Title: Brown bear vastus lateralis muscle proteome in hibernation versus the summer-active period

Hibernating brown bears go for months without eating or moving much, yet they lose little muscle, unlike inactive humans. The same free-ranging bears in Sweden were biopsied in the thigh muscle (vastus lateralis) twice: in their winter dens in February and again in June, when they were active. Muscle proteins were compared by label-free mass spectrometry to find changes in the hibernating muscle.

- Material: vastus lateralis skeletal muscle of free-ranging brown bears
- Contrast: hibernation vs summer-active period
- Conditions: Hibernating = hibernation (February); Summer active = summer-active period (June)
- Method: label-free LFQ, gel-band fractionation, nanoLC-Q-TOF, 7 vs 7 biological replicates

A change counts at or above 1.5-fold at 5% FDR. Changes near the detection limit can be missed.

Of 603 proteins compared, 42 were higher and 62 lower in “Hibernating” than in “Summer active”.

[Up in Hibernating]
- LMNA, Uncharacterized protein	4.9x, 7/7 agree
- PANDA_001240, Cytochrome c oxidase subunit 4	3.9x, 3/3 agree
- NQO1, Uncharacterized protein	2.9x, 7/7 agree
- PANDA_000703, Protein disulfide-isomerase	2.8x, 7/7 agree
- PANDA_007910, NADH dehydrogenase [ubiquinone] 1 alpha subcomplex subunit 12	2.5x, 2/2 agree
- PANDA_001578, Bifunctional purine biosynthesis protein ATIC	2.5x, 7/7 agree
- PPIA, Peptidyl-prolyl cis-trans isomerase from Ursus arctos	2.4x, 4/4 agree
- ANKRD2, Uncharacterized protein	2.3x, 7/7 agree
- PANDA_020766, Alpha-2-macroglobulin	2.3x, 7/7 agree
- LOC100473868, Ferritin	2.3x, 6/6 agree
- PANDA_015213, cAMP-dependent protein kinase type I-alpha regulatory subunit	2.2x, 7/7 agree
- PANDA_011751, Smoothelin like 1	2.2x, 7/7 agree
- PANDA_014734, Malic enzyme	2.1x, 7/7 agree
- PANDA_004844, Peroxiredoxin-5	2.1x, 3/3 agree
- PANDA_015674, cAMP-dependent protein kinase type II-alpha regulatory subunit	2x, 7/7 agree
- UQCRQ, Cytochrome b-c1 complex subunit 8	2x, 3/3 agree
- PDLIM3, Uncharacterized protein	2x, 7/7 agree
- PANDA_000873, aldehyde dehydrogenase (NAD(+))	1.9x, 7/7 agree
- PTRF, Caveolae associated protein 1	1.8x, 7/7 agree
- PANDA_013301, Protein-arginine deiminase type-2	1.8x, 7/7 agree
- PANDA_021884, Dehydrogenase/reductase SDR family member 6	1.8x, 7/7 agree
- PANDA_020075, mRNA(cytosine(6666)) deaminase	1.8x, 7/7 agree
- CAT, Catalase	1.8x, 7/7 agree
- USP5, Uncharacterized protein	1.8x, 6/7 agree
- PANDA_004422, Endoplasmic reticulum chaperone BIP	1.7x, 7/7 agree
- PANDA_014252, Desmin	1.7x, 7/7 agree
- PANDA_001864, Tyrosine 3-monooxygenase/tryptophan 5-monooxygenase activation protein zeta	1.7x, 7/7 agree
- PSMA7, Uncharacterized protein	1.6x, 7/7 agree
- PANDA_004079, EF-hand domain-containing protein	1.6x, 6/7 agree
- ESD, Uncharacterized protein	1.6x, 7/7 agree
- AHCY, Adenosylhomocysteinase	1.6x, 7/7 agree
- PANDA_005152, Peroxiredoxin-6	1.5x, 7/7 agree
- PANDA_004078, Myosin light chain 6B	1.5x, 7/7 agree
- PNP, Uncharacterized protein	1.5x, 7/7 agree
- PANDA_010598, 26S proteasome regulatory subunit 6A	1.5x, 7/7 agree
- G1ME90, Tubulin/FtsZ GTPase domain-containing protein	1.5x, 7/7 agree
- PSMD14, Uncharacterized protein	1.5x, 7/7 agree
- OBSCN, Uncharacterized protein	1.5x, 7/7 agree
- SELENBP1, Uncharacterized protein	1.5x, 7/7 agree
- PANDA_004561, UV excision repair protein RAD23	1.5x, 7/7 agree
- PANDA_016997, Tubulin alpha chain	1.5x, 7/7 agree
- PSMA4, Proteasome subunit alpha type	1.5x, 7/7 agree

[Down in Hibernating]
- PANDA_012229, 10-formyltetrahydrofolate dehydrogenase	3.5x, 7/7 agree
- MT-CO2, Cytochrome c oxidase subunit 2	3.3x, 7/7 agree
- CPT1B, Uncharacterized protein	3.1x, 6/6 agree
- PANDA_008265, ATP synthase peripheral stalk subunit OSCP, mitochondrial	3x, 7/7 agree
- TST, Sulfurtransferase	2.9x, 7/7 agree
- PANDA_003435, Thioredoxin-dependent peroxide reductase, mitochondrial	2.7x, 7/7 agree
- NDUFB10, Uncharacterized protein	2.6x, 7/7 agree
- PANDA_003194, Prostaglandin E synthase 2	2.4x, 7/7 agree
- PANDA_007564, Inter-alpha-trypsin inhibitor heavy chain 4	2.1x, 2/2 agree
- PANDA_014932, Elongation factor 1-gamma	2.1x, 7/7 agree
- NNT, Uncharacterized protein	2.1x, 7/7 agree
- EEF2, Uncharacterized protein	2.1x, 7/7 agree
- PANDA_014884, Superoxide dismutase	2x, 7/7 agree
- PANDA_009221, NADH dehydrogenase [ubiquinone] 1 alpha subcomplex subunit 9, mitochondrial	2x, 7/7 agree
- HSDL2, Uncharacterized protein	2x, 7/7 agree
- HSPA9, Uncharacterized protein	2x, 7/7 agree
- PANDA_002662, Methylmalonate-semialdehyde/malonate-semialdehyde dehydrogenase [acylating], mitochondrial	2x, 7/7 agree
- PANDA_008113, Solute carrier family 45 member 2	1.9x, 7/7 agree
- SLC25A3, Uncharacterized protein	1.9x, 7/7 agree
- PANDA_012746, Guanidinoacetate N-methyltransferase	1.9x, 7/7 agree
- LOC100473554, Glutathione S-transferase kappa 1	1.9x, 7/7 agree
- PANDA_012129, Isocitrate dehydrogenase	1.9x, 7/7 agree
- PANDA_002799, RNA helicase	1.8x, 7/7 agree
- PANDA_009667, ADP/ATP translocase	1.8x, 7/7 agree
- IDH3G, Isocitrate dehydrogenase	1.8x, 7/7 agree
- C1QBP, Complement component 1 Q subcomponent-binding protein, mitochondrial	1.8x, 7/7 agree
- PANDA_006778, Myosin light chain kinase 2, skeletal/cardiac muscle	1.8x, 2/2 agree
- MTCH2, Uncharacterized protein	1.8x, 7/7 agree
- NDUFA10, Uncharacterized protein	1.7x, 7/7 agree
- SLC25A11, Uncharacterized protein	1.7x, 7/7 agree
- PANDA_001912, Long-chain-fatty-acid--CoA ligase	1.7x, 7/7 agree
- PDLIM7, Uncharacterized protein	1.7x, 7/7 agree
- PANDA_009952, Dehydrogenase/reductase SDR family member 4	1.7x, 7/7 agree
- PANDA_019318, Acetyl-CoA acetyltransferase, mitochondrial	1.7x, 7/7 agree
- PANDA_000649, 3-hydroxyisobutyrate dehydrogenase	1.7x, 7/7 agree
- HSD17B10, Uncharacterized protein	1.6x, 7/7 agree
- PANDA_007371, Isocitrate dehydrogenase	1.6x, 7/7 agree
- DECR1, Uncharacterized protein	1.6x, 7/7 agree
- PANDA_014456, Hemopexin	1.6x, 7/7 agree
- FHL3, Uncharacterized protein	1.6x, 7/7 agree
- APOA1, Apolipoprotein A-I	1.6x, 7/7 agree
- IPO7, Uncharacterized protein	1.6x, 2/2 agree
- PANDA_017308, ATP synthase subunit b	1.6x, 7/7 agree
- ETFB, Uncharacterized protein	1.6x, 7/7 agree
- NDUFS8, Uncharacterized protein	1.6x, 7/7 agree
- NDUFB9, Uncharacterized protein	1.6x, 7/7 agree
- UQCRFS1, Cytochrome b-c1 complex subunit Rieske, mitochondrial	1.6x, 7/7 agree
- ECHS1, Uncharacterized protein	1.6x, 7/7 agree
- PANDA_020015, ATP synthase subunit gamma	1.6x, 7/7 agree
- SUCLA2, Succinyl-CoA ligase subunit beta	1.5x, 7/7 agree
- PANDA_015888, DNA damage-binding protein 1	1.5x, 6/6 agree
- PANDA_011931, Succinate--CoA ligase [ADP/GDP-forming] subunit alpha, mitochondrial	1.5x, 7/7 agree
- PANDA_012657, Malate dehydrogenase	1.5x, 7/7 agree
- PANDA_015044, Electron transfer flavoprotein subunit alpha	1.5x, 7/7 agree
- PANDA_011086, Cytochrome c1, heme protein, mitochondrial	1.5x, 7/7 agree
- PANDA_018993, Short-chain specific acyl-CoA dehydrogenase, mitochondrial	1.5x, 7/7 agree
- PANDA_016240, Enoyl-CoA delta isomerase 1, mitochondrial	1.5x, 7/7 agree
- LOC100463625, Non-selective voltage-gated ion channel VDAC1	1.5x, 7/7 agree
- PANDA_001392, Pyruvate dehydrogenase E1 component subunit beta	1.5x, 7/7 agree
- PANDA_017661, Acetyl-CoA acyltransferase 2	1.5x, 7/7 agree
- PANDA_002848, Importin-5	1.5x, 7/7 agree

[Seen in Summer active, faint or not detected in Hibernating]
- PDLIM1, Uncharacterized protein	6/7 replicates

Several mitochondrial proteins are lower in hibernation, including respiratory complex I subunits (NDUFA9, NDUFA10, NDUFB10), the mitochondrial peroxiredoxin, superoxide dismutase, HSPA9 and CPT1B. This fits reduced mitochondrial content and fatty-acid oxidation. Catalase, NQO1, ferritin and the chaperone BiP are higher, consistent with an NRF2-linked antioxidant response.